**A0A6B0VB81, Putative acetyl-coa acetyltransferase, Ixodes ricinus**

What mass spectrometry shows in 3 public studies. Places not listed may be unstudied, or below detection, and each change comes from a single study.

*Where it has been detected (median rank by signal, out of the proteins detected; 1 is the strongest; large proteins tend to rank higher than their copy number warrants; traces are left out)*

hemocytes [no. 110 of 220 (1 study)]
midgut [no. 250 of 930 (2 studies, 180 to 320)]

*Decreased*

4 days after detachment vs unfed, in midgut of adult female Ixodes ricinus ticks: 4.6× (n=3)
6 days after detachment vs unfed, in midgut of adult female Ixodes ricinus ticks: 1.9× (n=3)